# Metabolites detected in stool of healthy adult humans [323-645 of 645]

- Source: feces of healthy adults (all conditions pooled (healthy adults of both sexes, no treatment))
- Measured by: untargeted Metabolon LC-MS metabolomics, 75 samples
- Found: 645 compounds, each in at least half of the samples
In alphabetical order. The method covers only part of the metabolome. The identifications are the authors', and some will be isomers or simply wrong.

- Glycylvaline
- Guanidoacetic acid
- Guanine
- Guanosine
- Gulonic acid (tentative)
- Harmane
- Heptadecanoyl ethanolamide (tentative)
- Hexadecanedioic acid
- HexCer 18:1;O2/16:0
- HexCer 18:1;O2/18:0
- HexCer 18:1;O2/24:1 (tentative)
- Histamine
- Histidine
- Homocitrulline
- Homoserine
- Hydantoin-5-propionic acid
- Hyocholic acid
- Hypoxanthine
- I-Urobilinogen
- Imidazoleacetic acid
- Imidazolelactic acid
- Imidazolepropionic acid
- Indole
- Indole-3-carboxylic acid
- Indoleacetic acid
- Indoleacrylic acid
- Indolelactic acid
- Indolepropionic acid
- Inosine
- Isobutyrylglycine
- Isocaproic acid
- Isoleucine
- Isoleucylglycine
- Isoursodeoxycholic acid
- Isovaleric acid
- Isovalerylglycine
- Kynurenic acid
- Kynurenine
- LacCer 18:1;O2/16:0
- LacCer 18:1;O2/24:1 (tentative)
- Lactic acid
- Lactobionic acid
- Lanosterol
- Leucine
- Leucylalanine
- Leucylglutamine (tentative)
- Leucylglycine
- Levulinic acid
- Linoleamide
- Linoleic acid
- Linoleoyl ethanolamide
- Lithocholic acid
- LPC 16:0
- LPC 18:0
- LPC 18:1
- LPE 16:0
- LPE 18:0
- LPE 18:1
- LPE 18:2 (tentative)
- LPE P-16:0 (tentative)
- LPE P-18:0 (tentative)
- LPE P-18:1 (tentative)
- LPG 16:0 (tentative)
- LPG 18:0
- LPG 18:1 (tentative)
- LPI 16:0
- LPI 18:0
- LPS 18:0 (tentative)
- Lys-Leu
- Lysine
- Malic acid
- Malonic acid
- Maltose
- Maltotetraose
- Maltotriose
- Mannitol or Sorbitol
- Mannose
- Mead acid
- Methionine
- Methionine sulfoxide
- Methyl indole-3-acetate
- Methylguanidine
- Methylmalonic acid
- Methylphosphate
- Methylsuccinic acid
- Mevalonic acid
- MG 15:0
- MG 16:0
- MG 16:1 (tentative)
- MG 17:0
- MG 18:1
- MG 18:2
- MG 18:3
- MGDG 18:2/18:2 (tentative)
- MGDG 18:3/18:3 (tentative)
- myo-Inositol
- Myristic acid
- N-Acetyl-1-methylhistidine (tentative)
- N-Acetyl-3-methylhistidine (tentative)
- N-Acetyl-beta-alanine
- N-Acetyl-beta-glucosaminylamine
- N-Acetylalanine
- N-Acetylarginine
- N-Acetylasparagine
- N-Acetylaspartic acid
- N-Acetylcadaverine
- N-Acetylcitrulline
- N-Acetylglucosamine or N-Acetylgalactosamine
- N-Acetylglucosaminylasparagine
- N-Acetylglutamic acid
- N-Acetylglutamine
- N-Acetylglycine
- N-Acetylhistamine
- N-Acetylhistidine
- N-Acetylisoleucine
- N-Acetylleucine
- N-Acetylmethionine
- N-Acetylmethionine sulfoxide
- N-Acetylmuramic acid
- N-Acetylneuraminic acid
- N-Acetylphenylalanine
- N-Acetylproline
- N-Acetylputrescine
- N-Acetylpyrraline
- N-Acetylserine
- N-Acetylserotonin
- N-Acetyltaurine
- N-Acetylthreonine
- N-Acetyltryptophan
- N-Acetyltyrosine
- N-Acetylvaline
- N-alpha-Acetylornithine
- N-Carbamoylalanine
- N-Carbamoylaspartic acid
- N-delta-Acetylornithine
- N-Formylanthranilic acid
- N-Formylmethionine
- N-Formylphenylalanine
- N-Glycolylneuraminic acid
- N-Methyl-GABA
- N-Methylalanine
- N-Methylhydantoin
- N-Methylphenylalanine
- N-Methylpipecolic acid
- N-Methylproline
- N-Methyltaurine
- N-Palmitoylglycine
- N-Propionylalanine
- N-Propionylmethionine
- N1,N12-Diacetylspermine
- N1-Acetylspermine
- N1-Methyl-2-pyridone-5-carboxamide
- N1-Methyl-4-pyridone-3-carboxamide
- N2,N5-Diacetylornithine
- N2-Acetyllysine
- N6,N6,N6-Trimethyllysine
- N6-Acetyllysine
- N6-Carboxyethyllysine
- N6-Carboxymethyllysine
- N6-Formyllysine
- N6-Methyladenosine
- NAE 22:0 (tentative)
- Nicotianamine
- Nicotinamide
- Nicotinamide riboside
- Nicotinic acid
- Nicotinic acid riboside
- Nonadecanoic acid
- O-Sulfotyrosine
- Octadecanedioic acid
- Oleanolic acid
- Oleic acid or Vaccenic acid
- Oleoyl ethanolamide
- Ornithine
- Orotic acid
- Oxindole
- p-Cresol
- p-Cresol sulfate
- Palmitamide
- Palmitic acid
- Palmitoleic acid
- Palmitoyl ethanolamide
- Pantetheine
- Pantothenic acid
- Paraxanthine
- PC 18:2/18:2
- Pentadecanoic acid
- Phe-Ala
- Phe-Gly
- Phenethylamine
- Phenol sulfate
- Phenylacetic acid
- Phenylacetylglutamic acid
- Phenylacetylglutamine
- Phenylacetylglycine
- Phenylalanine
- Phenyllactic acid
- Phenylpropionylglycine
- Phenylpyruvic acid
- Pheophorbide A
- Phosphate
- Phosphocholine
- Phytosphingosine
- Picolinic acid
- Pimelic acid
- Pipecolic acid
- Piperidine
- Piperine
- Pregnenediol disulfate (tentative)
- Proline
- Prolylglycine
- Propionylglutamine
- Propionylglycine
- Pseudouridine
- Pterin
- Putrescine
- Pyridoxal
- Pyridoxamine
- Pyridoxine
- Pyroglutamic acid
- Pyroglutamine (tentative)
- Pyrraline
- Pyruvic acid
- Quinic acid
- Quinolinic acid
- Retinol
- Ribitol
- Riboflavin
- Ribonic acid
- Ribose
- Ribulose or Xylulose
- S-Carboxymethylcysteine
- S-Methylcysteine
- S-Methylmethionine
- S-Sulfocysteine
- Saccharin
- Saccharopine
- Salicylic acid
- Sarcosine
- Sebacic acid
- Sedoheptulose
- Serine
- Serotonin
- Sinapic acid
- SM 18:0;O2/16:0 (tentative)
- SM 18:1;O2/14:0 or SM 16:1;O2/16:0 (tentative)
- SM 18:1;O2/22:0 (tentative)
- SM 18:1;O2/22:1 or SM 18:2;O2/22:0 or SM 16:1;O2/24:1 (tentative)
- SM 18:1;O2/24:1 or SM 18:2;O2/24:0 (tentative)
- SM 18:2;O2/16:0 or SM 18:1;O2/16:1 (tentative)
- SM 35:1;O2
- SM 36:0;O2 (tentative)
- SM 38:1;O2 (tentative)
- SM 38:2;O2 (tentative)
- SM 39:1;O2 (tentative)
- SM 42:3;O2 (tentative)
- Solanidine
- SPB 16:0;O2 (tentative)
- SPB 16:1;O2 (tentative)
- Spermidine
- Sphinganine
- Sphingosine
- Stachydrine
- Stearic acid
- Stearoyl ethanolamide
- Steviol
- Stigmasterol
- Suberic acid
- Succinic acid
- Succinimide
- Succinylcarnitine
- Sucralose
- Sucrose
- Sulfate (tentative)
- Syringic acid
- Taurine
- Taurocholic acid
- Taurodeoxycholic acid
- Theobromine
- Theophylline
- Thiamine
- Thioproline
- Threonic acid
- Threonine
- Threonylphenylalanine
- Thymidine
- Thymine
- trans-4-Hydroxyproline
- Tricarballylic acid
- Trigonelline
- Trimethylamine N-oxide
- Tryptamine
- Tryptophan
- Tryptophan betaine
- Tryptophylglycine
- Tyramine
- Tyramine O-sulfate
- Tyrosine
- Tyrosol
- Tyrosylglycine
- Undecanedicarboxylic acid
- Undecanedioic acid
- Undecanoic acid
- Uracil
- Uric acid
- Uridine
- Urobilin
- Urocanic acid
- Ursocholic acid
- Ursodeoxycholic acid
- Ursodeoxycholic acid sulfate
- Valeric acid
- Valerylglycine
- Valerylphenylalanine
- Valine
- Valylglutamine
- Valylglycine
- Valylleucine
- Vanillactic acid
- Vanillic acid
- Xanthine
- Xanthosine
- Xylose